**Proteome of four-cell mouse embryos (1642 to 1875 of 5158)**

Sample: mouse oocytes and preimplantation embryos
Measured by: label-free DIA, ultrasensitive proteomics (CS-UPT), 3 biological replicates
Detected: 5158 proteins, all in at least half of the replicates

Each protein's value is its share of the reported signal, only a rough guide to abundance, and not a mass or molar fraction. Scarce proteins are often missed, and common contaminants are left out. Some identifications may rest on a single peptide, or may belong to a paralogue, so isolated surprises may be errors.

Mtfr2, Mitochondrial fission regulator 2 | 76 ppm
Hist2h2aa1, Histone H2A type 2-A | 76 ppm
Klf17, Krueppel-like factor 17 | 76 ppm
Cdipt, CDP-diacylglycerol--inositol 3-phosphatidyltransferase | 76 ppm
Uchl5, Ubiquitin carboxyl-terminal hydrolase isozyme L5 | 76 ppm
Blmh, Bleomycin hydrolase | 76 ppm
Ndufa2, NADH dehydrogenase [ubiquinone] 1 alpha subcomplex subunit 2 | 76 ppm
Slbp, Histone RNA hairpin-binding protein | 76 ppm
Mthfd2, Bifunctional methylenetetrahydrofolate dehydrogenase/cyclohydrolase, mitochondrial | 76 ppm
Fkbp8, Peptidyl-prolyl cis-trans isomerase FKBP8 | 75 ppm
Chm, Rab proteins geranylgeranyltransferase component A 1 | 75 ppm
Nup43, Nucleoporin Nup43 | 75 ppm
Ttc17, Tetratricopeptide repeat protein 17 | 75 ppm
Nufip2, FMR1-interacting protein NUFIP2 | 75 ppm
Cstf2, Cleavage stimulation factor subunit 2 | 75 ppm
Tcl1b5, Protein TCL1B5 | 75 ppm
Pcyt1a, Choline-phosphate cytidylyltransferase A | 75 ppm
Ube2l3, Ubiquitin-conjugating enzyme E2 L3 | 75 ppm
Lrpprc, Leucine-rich PPR motif-containing protein, mitochondrial | 75 ppm
Ctsl, Procathepsin L | 75 ppm
Bspry, B box and SPRY domain-containing protein | 75 ppm
Thumpd1, THUMP domain-containing protein 1 | 75 ppm
Rrp9, U3 small nucleolar RNA-interacting protein 2 | 75 ppm
Usp46, Ubiquitin carboxyl-terminal hydrolase 46 | 75 ppm
Apip, Methylthioribulose-1-phosphate dehydratase | 74 ppm
Nup160, Nuclear pore complex protein Nup160 | 74 ppm
Ndc1, Nucleoporin NDC1 | 74 ppm
Mgst3, Glutathione S-transferase 3, mitochondrial | 74 ppm
Tex2, Testis-expressed protein 2 | 74 ppm
Ttk, Dual specificity protein kinase TTK | 74 ppm
Ugdh, UDP-glucose 6-dehydrogenase | 74 ppm
Stk38l, Serine/threonine-protein kinase 38-like | 74 ppm
Camsap1, Calmodulin-regulated spectrin-associated protein 1 | 74 ppm
Arhgef16, Rho guanine nucleotide exchange factor 16 | 74 ppm
Pbdc1, Protein PBDC1 | 74 ppm
Galnt2, Polypeptide N-acetylgalactosaminyltransferase 2 | 74 ppm
Ipo9, Importin-9 | 74 ppm
Llgl2, LLGL scribble cell polarity complex component 2 | 73 ppm
Sec62, Translocation protein SEC62 | 73 ppm
Fdxr, NADPH:adrenodoxin oxidoreductase, mitochondrial | 73 ppm
Ehd3, EH domain-containing protein 3 | 73 ppm
Aven, Cell death regulator Aven | 73 ppm
Q91V76, Ester hydrolase C11orf54 homolog | 73 ppm
Sf3a1, Splicing factor 3A subunit 1 | 73 ppm
Tmem126a, Transmembrane protein 126A | 73 ppm
Tcl1b3, Protein TCL1B3 | 72 ppm
Pak1, Serine/threonine-protein kinase PAK 1 | 72 ppm
Ypel2/Ypel1, Protein yippee-like 2 | 72 ppm
Gale, UDP-glucose 4-epimerase | 72 ppm
Psme4, Proteasome activator complex subunit 4 | 72 ppm
Tsg101, Tumor susceptibility gene 101 protein | 72 ppm
Cd164l2, CD164 sialomucin-like 2 protein | 72 ppm
Znf296, Zinc finger protein 296 | 72 ppm
Rpe, Ribulose-phosphate 3-epimerase | 72 ppm
Stmn1, Stathmin | 72 ppm
Slc30a9, Proton-coupled zinc antiporter SLC30A9, mitochondrial | 72 ppm
Ndufa8, NADH dehydrogenase [ubiquinone] 1 alpha subcomplex subunit 8 | 72 ppm
Nhlrc2, NHL repeat-containing protein 2 | 72 ppm
Txn, Thioredoxin | 71 ppm
Cbr4, 3-oxoacyl-[acyl-carrier-protein] reductase | 71 ppm
Klc2, Kinesin light chain 2 | 71 ppm
Ap1s1, AP-1 complex subunit sigma-1A | 71 ppm
Ermp1, Endoplasmic reticulum metallopeptidase 1 | 71 ppm
Upf2, Regulator of nonsense transcripts 2 | 71 ppm
Galnt12, Polypeptide N-acetylgalactosaminyltransferase 12 | 71 ppm
Flii, Protein flightless-1 homolog | 71 ppm
Ppm1h, Protein phosphatase 1H | 71 ppm
Dcps, m7GpppX diphosphatase | 71 ppm
Ifit1, Antiviral innate immune response effector IFIT1 | 71 ppm
Cbx1, Chromobox protein homolog 1 | 71 ppm
Nub1, NEDD8 ultimate buster 1 | 71 ppm
Rps6ka3, Ribosomal protein S6 kinase alpha-3 | 71 ppm
Ado, 2-aminoethanethiol dioxygenase | 70 ppm
Ttc5, Tetratricopeptide repeat protein 5 | 70 ppm
Hras, GTPase HRas | 70 ppm
Sec61a1, Protein transport protein Sec61 subunit alpha isoform 1 | 70 ppm
Gmfb, Glia maturation factor beta | 70 ppm
Agps, Alkyldihydroxyacetonephosphate synthase, peroxisomal | 70 ppm
Myef2, Myelin expression factor 2 | 70 ppm
Slc34a2, Sodium-dependent phosphate transport protein 2B | 70 ppm
Mcmbp, Mini-chromosome maintenance complex-binding protein | 70 ppm
Tyms, Thymidylate synthase | 70 ppm
Arglu1, Arginine and glutamate-rich protein 1 | 70 ppm
Akirin2, Akirin-2 | 70 ppm
Dnajc11, DnaJ homolog subfamily C member 11 | 70 ppm
Aaas, Aladin | 70 ppm
Crip2, Cysteine-rich protein 2 | 70 ppm
Snrpa, U1 small nuclear ribonucleoprotein A | 70 ppm
Arhgef7, Rho guanine nucleotide exchange factor 7 | 70 ppm
Faah, Fatty-acid amide hydrolase 1 | 70 ppm
Fcho2, F-BAR domain only protein 2 | 70 ppm
Sil1, Nucleotide exchange factor SIL1 | 70 ppm
Cog5, Conserved oligomeric Golgi complex subunit 5 | 70 ppm
Dis3, Exosome complex exonuclease RRP44 | 70 ppm
Stom, Stomatin | 69 ppm
Cul5, Cullin-5 | 69 ppm
Ndufa10, NADH dehydrogenase [ubiquinone] 1 alpha subcomplex subunit 10, mitochondrial | 69 ppm
RtcA, RNA 3'-terminal phosphate cyclase | 69 ppm
Gak, Cyclin-G-associated kinase | 69 ppm
Dnajc9, DnaJ homolog subfamily C member 9 | 69 ppm
Pin4, Peptidyl-prolyl cis-trans isomerase NIMA-interacting 4 | 69 ppm
Psme3ip1, PSME3-interacting protein | 69 ppm
Tmem30a, Cell cycle control protein 50A | 69 ppm
Faf1, FAS-associated factor 1 | 69 ppm
Zfand5, AN1-type zinc finger protein 5 | 69 ppm
Septin11, Septin-11 | 68 ppm
Hspbp1, Hsp70-binding protein 1 | 68 ppm
Use1, Vesicle transport protein USE1 | 68 ppm
Rictor, Rapamycin-insensitive companion of mTOR | 68 ppm
Tmco1, Calcium load-activated calcium channel | 68 ppm
Fxr2, RNA-binding protein FXR2 | 68 ppm
Blvra, Biliverdin reductase A | 68 ppm
Ptrh2, Peptidyl-tRNA hydrolase 2, mitochondrial | 68 ppm
Wasf2, Actin-binding protein WASF2 | 68 ppm
Mgat4a, Alpha-1,3-mannosyl-glycoprotein 4-beta-N-acetylglucosaminyltransferase A | 68 ppm
Scamp4, Secretory carrier-associated membrane protein 4 | 68 ppm
Smarca5, SWI/SNF-related matrix-associated actin-dependent regulator of chromatin subfamily A member 5 | 68 ppm
Rpl35, Large ribosomal subunit protein uL29 | 68 ppm
Ndufs3, NADH dehydrogenase [ubiquinone] iron-sulfur protein 3, mitochondrial | 68 ppm
Psmc3, 26S proteasome regulatory subunit 6A | 68 ppm
Rabac1, Prenylated Rab acceptor protein 1 | 68 ppm
Clpx, ATP-dependent clpX-like chaperone, mitochondrial | 68 ppm
Sorbs1, Sorbin and SH3 domain-containing protein 1 | 68 ppm
Tsn, Translin | 68 ppm
Psat1, Phosphoserine aminotransferase | 68 ppm
Yars2, Tyrosine--tRNA ligase, mitochondrial | 67 ppm
Anxa2, Annexin A2 | 67 ppm
Yipf6, Protein YIPF6 | 67 ppm
Slain1, SLAIN motif-containing protein 1 | 67 ppm
Hmgb3, High mobility group protein B3 | 67 ppm
Gnas, Guanine nucleotide-binding protein G(s) subunit alpha isoforms short | 67 ppm
Acsl4, Long-chain-fatty-acid--CoA ligase 4 | 67 ppm
Hacd3, Very-long-chain (3R)-3-hydroxyacyl-CoA dehydratase 3 | 67 ppm
Ppm1f, Protein phosphatase 1F | 67 ppm
Nit2, Omega-amidase NIT2 | 67 ppm
Vps45, Vacuolar protein sorting-associated protein 45 | 67 ppm
Cnot9, CCR4-NOT transcription complex subunit 9 | 67 ppm
Ythdf2, YTH domain-containing family protein 2 | 67 ppm
Gcn1, Stalled ribosome sensor GCN1 | 67 ppm
C4b, Complement C4-B | 67 ppm
Tmem11, Transmembrane protein 11, mitochondrial | 67 ppm
Men1, Menin | 67 ppm
Srp19, Signal recognition particle 19 kDa protein | 66 ppm
Ift22, Intraflagellar transport protein 22 homolog | 66 ppm
Ube2q2, Ubiquitin-conjugating enzyme E2 Q2 | 66 ppm
Rpl10a, Large ribosomal subunit protein uL1 | 66 ppm
Cast, Calpastatin | 66 ppm
Nubpl, Iron-sulfur cluster transfer protein NUBPL | 66 ppm
Pex26, Peroxisome assembly protein 26 | 66 ppm
Scamp2, Secretory carrier-associated membrane protein 2 | 66 ppm
Parp4, Protein mono-ADP-ribosyltransferase PARP4 | 66 ppm
Ndufb10, NADH dehydrogenase [ubiquinone] 1 beta subcomplex subunit 10 | 66 ppm
Erlec1, Endoplasmic reticulum lectin 1 | 66 ppm
Prpf8, Pre-mRNA-processing-splicing factor 8 | 66 ppm
Dnpep, Aspartyl aminopeptidase | 66 ppm
Kcmf1, E3 ubiquitin-protein ligase KCMF1 | 66 ppm
Ntmt1, N-terminal Xaa-Pro-Lys N-methyltransferase 1 | 66 ppm
Cnot2, CCR4-NOT transcription complex subunit 2 | 66 ppm
Septin2, Septin-2 | 66 ppm
Erlin1, Erlin-1 | 66 ppm
Stxbp2, Syntaxin-binding protein 2 | 66 ppm
Necap1, Adaptin ear-binding coat-associated protein 1 | 66 ppm
Erlin2, Erlin-2 | 66 ppm
Tmem41b, Transmembrane protein 41B | 65 ppm
Gabarapl2, Gamma-aminobutyric acid receptor-associated protein-like 2 | 65 ppm
Akap1, A-kinase anchor protein 1, mitochondrial | 65 ppm
Paip2b, Polyadenylate-binding protein-interacting protein 2B | 65 ppm
Cnot11, CCR4-NOT transcription complex subunit 11 | 65 ppm
Flna, Filamin-A | 65 ppm
Sccpdh, Saccharopine dehydrogenase-like oxidoreductase | 65 ppm
Cope, Coatomer subunit epsilon | 65 ppm
Thrap3, Thyroid hormone receptor-associated protein 3 | 65 ppm
Rnf126, E3 ubiquitin-protein ligase RNF126 | 65 ppm
Ncald, Neurocalcin-delta | 65 ppm
Mia2, Melanoma inhibitory activity protein 2 | 65 ppm
Prmt5, Protein arginine N-methyltransferase 5 | 65 ppm
Prps1, Ribose-phosphate pyrophosphokinase 1 | 65 ppm
Rbm14, RNA-binding protein 14 | 65 ppm
Aurka, Aurora kinase A | 65 ppm
Sephs1, Selenide, water dikinase 1 | 65 ppm
Ppp6r1, Serine/threonine-protein phosphatase 6 regulatory subunit 1 | 65 ppm
Tmem109, Voltage-gated monoatomic cation channel TMEM109 | 65 ppm
Bola1, BolA-like protein 1 | 65 ppm
Hdac1, Histone deacetylase 1 | 65 ppm
Fnbp1l, Formin-binding protein 1-like | 65 ppm
Sh3pxd2b, SH3 and PX domain-containing protein 2B | 64 ppm
Gart, Trifunctional purine biosynthetic protein adenosine-3 | 64 ppm
Ptpn6, Tyrosine-protein phosphatase non-receptor type 6 | 64 ppm
Manf, Mesencephalic astrocyte-derived neurotrophic factor | 64 ppm
Flad1, FAD synthase | 64 ppm
Arpp19, cAMP-regulated phosphoprotein 19 | 64 ppm
Chmp1a, Charged multivesicular body protein 1a | 64 ppm
Ankrd44, Serine/threonine-protein phosphatase 6 regulatory ankyrin repeat subunit B | 64 ppm
Ap1g1, AP-1 complex subunit gamma-1 | 64 ppm
Fpgs, Folylpolyglutamate synthase, mitochondrial | 64 ppm
Hprt1, Hypoxanthine-guanine phosphoribosyltransferase | 64 ppm
Cirbp, Cold-inducible RNA-binding protein | 64 ppm
Rbm8a, RNA-binding protein 8A | 64 ppm
Abcb7, Iron-sulfur clusters transporter ABCB7, mitochondrial | 64 ppm
Cog1, Conserved oligomeric Golgi complex subunit 1 | 64 ppm
Afg3l1, Mitochondrial inner membrane m-AAA protease component AFG3L1 | 64 ppm
Tex264, Testis-expressed protein 264 homolog | 64 ppm
Ube2e3/Ube2e2, Ubiquitin-conjugating enzyme E2 E3 | 64 ppm
Eif3f, Eukaryotic translation initiation factor 3 subunit F | 63 ppm
Hsd17b12, Very-long-chain 3-oxoacyl-CoA reductase | 63 ppm
Cab39, Calcium-binding protein 39 | 63 ppm
Ufsp2, Ufm1-specific protease 2 | 63 ppm
Dhrs1, Dehydrogenase/reductase SDR family member 1 | 63 ppm
Calcoco1, Calcium-binding and coiled-coil domain-containing protein 1 | 63 ppm
Tiprl, TIP41-like protein | 63 ppm
Vars1, Valine--tRNA ligase | 63 ppm
Knstrn, Small kinetochore-associated protein | 63 ppm
Thg1l, Probable tRNA(His) guanylyltransferase | 63 ppm
Ubqln1, Ubiquilin-1 | 63 ppm
Calcoco2, Calcium-binding and coiled-coil domain-containing protein 2 | 63 ppm
Ppp1r10, Serine/threonine-protein phosphatase 1 regulatory subunit 10 | 63 ppm
Akap8, A-kinase anchor protein 8 | 63 ppm
Srsf6, Serine/arginine-rich splicing factor 6 | 63 ppm
Arrdc1, Arrestin domain-containing protein 1 | 63 ppm
Clpp, ATP-dependent Clp protease proteolytic subunit, mitochondrial | 63 ppm
Mlf2, Myeloid leukemia factor 2 | 63 ppm
Hdhd5, Haloacid dehalogenase-like hydrolase domain-containing 5 | 63 ppm
Rps15, Small ribosomal subunit protein uS19 | 63 ppm
Wdr77, Methylosome protein WDR77 | 63 ppm
Eef1akmt1, EEF1A lysine methyltransferase 1 | 63 ppm
Nlrp9c, NACHT, LRR and PYD domains-containing protein 9C | 63 ppm
Itgb1, Integrin beta-1 | 62 ppm
Wdtc1, WD and tetratricopeptide repeats protein 1 | 62 ppm
Arl6ip1, ADP-ribosylation factor-like protein 6-interacting protein 1 | 62 ppm
Gspt1, Eukaryotic peptide chain release factor GTP-binding subunit ERF3A | 62 ppm
Gcnt4, Beta-1,3-galactosyl-O-glycosyl-glycoprotein beta-1,6-N-acetylglucosaminyltransferase 4 | 62 ppm
Scyl2, SCY1-like protein 2 | 62 ppm
Cox7a2l, Cytochrome c oxidase subunit 7A2-like, mitochondrial | 62 ppm
Ndufc2, NADH dehydrogenase [ubiquinone] 1 subunit C2 | 62 ppm